Title: Mus musculus Predicted gene 10439 (Gm10439)

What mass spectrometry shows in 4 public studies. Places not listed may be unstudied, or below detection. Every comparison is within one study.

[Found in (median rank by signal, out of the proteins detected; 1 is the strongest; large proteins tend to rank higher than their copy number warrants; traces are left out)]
* CGR8 cells: no. 3200 of 6000 (1 study)

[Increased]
* postnatal day 10 vs day 5 — oocytes isolated from mouse ovaries — 7.8x (n=6)

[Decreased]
* 96 h vs 0 h — mouse embryonic stem cell-derived gastruloids — quantified only in 0 h (n=3)
* 120 h vs 0 h — mouse embryonic stem cell-derived gastruloids — quantified only in 0 h (n=3)

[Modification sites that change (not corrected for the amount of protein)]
* S368 phosphorylation (A2AJU2): 72 h of epiblast-like cell induction vs untreated — mouse embryonic stem cells (E14TG2a) differentiated towards epiblast-like cells — 7.7x lower (n=4)
* S372 phosphorylation (A2AJU2): 72 h of epiblast-like cell induction vs untreated — mouse embryonic stem cells (E14TG2a) differentiated towards epiblast-like cells — 24x lower (n=4)